DYNLRB1, Dynein light chain roadblock, Macaca fascicularis [A0A2K5U3W8]

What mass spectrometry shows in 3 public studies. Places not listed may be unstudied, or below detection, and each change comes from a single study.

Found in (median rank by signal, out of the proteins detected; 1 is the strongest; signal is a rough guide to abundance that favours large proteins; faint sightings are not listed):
spinal cord | no. 660 of 5200 (1 study)
cerebral cortex | no. 820 of 5300 (1 study)
liver | no. 2600 of 4300 (1 study)

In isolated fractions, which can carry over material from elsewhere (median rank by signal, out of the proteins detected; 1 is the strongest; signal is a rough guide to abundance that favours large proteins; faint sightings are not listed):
cerebral cortex, synaptosomes | no. 360 of 7900 (1 study)